Bordetella pertussis nrdR, Transcriptional repressor NrdR

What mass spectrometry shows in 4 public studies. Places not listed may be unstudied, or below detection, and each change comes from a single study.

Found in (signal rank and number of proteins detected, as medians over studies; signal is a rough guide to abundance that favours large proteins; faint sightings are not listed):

cultured cells; #840 of 1500 (4 studies, 250 to 1100)

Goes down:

hfq deletion vs wild type, both in iron-depleted medium [Bordetella pertussis Tohama I cultured in Steiner-Scholte medium]: 18× (n=4)
iron-depleted vs iron-replete medium, hfq mutant [Bordetella pertussis Tohama I cultured in Steiner-Scholte medium]: 11× (n=4)